# Akkermansia muciniphila Amuc_0140 Tyrosine--tRNA ligase [B2ULU0]

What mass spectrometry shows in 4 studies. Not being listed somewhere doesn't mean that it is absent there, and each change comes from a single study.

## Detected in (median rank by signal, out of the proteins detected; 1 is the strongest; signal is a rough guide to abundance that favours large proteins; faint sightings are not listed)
• cultured cells; rank 410 of 710 (3 studies, 280 to 480)

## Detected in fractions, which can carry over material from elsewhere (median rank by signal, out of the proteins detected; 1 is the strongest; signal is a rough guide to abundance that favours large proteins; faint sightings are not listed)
• cultured cells, EV-free supernatant; rank 200 of 1000 (1 study)
• cultured cells, extracellular vesicles; rank 240 of 1200 (1 study)

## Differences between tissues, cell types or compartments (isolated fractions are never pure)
• extracellular vesicles vs EV-free supernatant [secreted fractions of Akkermansia muciniphila culture medium]: 2× lower (n=3)